== Proteins captured with the lncRNA LINC01268 by ChIRP-MS in LPS-stimulated human THP-1 macrophage-like cells ==

ChIRP-MS captures a specific RNA from crosslinked cell lysate with biotinylated antisense oligonucleotide probes, then identifies the co-purified proteins by mass spectrometry. Here the bait was LINC01268 (ROCKI), an lncRNA induced in macrophages by inflammatory stimuli. Probe pull-downs were compared with pull-downs using control probes, in PMA-differentiated THP-1 cells stimulated with LPS for 8 hours.

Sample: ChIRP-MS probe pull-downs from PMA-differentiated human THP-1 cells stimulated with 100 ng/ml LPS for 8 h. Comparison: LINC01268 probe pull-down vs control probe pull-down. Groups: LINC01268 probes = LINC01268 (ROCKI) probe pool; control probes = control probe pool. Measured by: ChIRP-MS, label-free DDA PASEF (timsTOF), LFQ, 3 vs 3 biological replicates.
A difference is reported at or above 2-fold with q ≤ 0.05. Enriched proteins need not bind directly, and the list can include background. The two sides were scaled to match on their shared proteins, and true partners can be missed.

Of 232 proteins compared, 7 were enriched.

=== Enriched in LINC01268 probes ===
- HNRNPL Heterogeneous nuclear ribonucleoprotein L: 5.3x
- HNRNPA2B1 Heterogeneous nuclear ribonucleoproteins A2/B1: 4.1x
- HNRNPD Heterogeneous nuclear ribonucleoprotein D0: 4.1x
- HNRNPA3 Heterogeneous nuclear ribonucleoprotein A3: 3.1x
- HNRNPU Heterogeneous nuclear ribonucleoprotein U: 3.1x
- HNRNPA1 Heterogeneous nuclear ribonucleoprotein A1: 3.1x
- HNRNPK Heterogeneous nuclear ribonucleoprotein K: 2.5x

Every protein enriched with the LINC01268 probes, apart from a likely skin contaminant, belongs to the heterogeneous nuclear ribonucleoprotein family. hnRNP L is the most enriched, followed by A2/B1, D, A3, U, A1 and K. These are abundant RNA-binding proteins involved in splicing and RNA processing, so some capture may reflect general affinity for RNA rather than a specific interaction.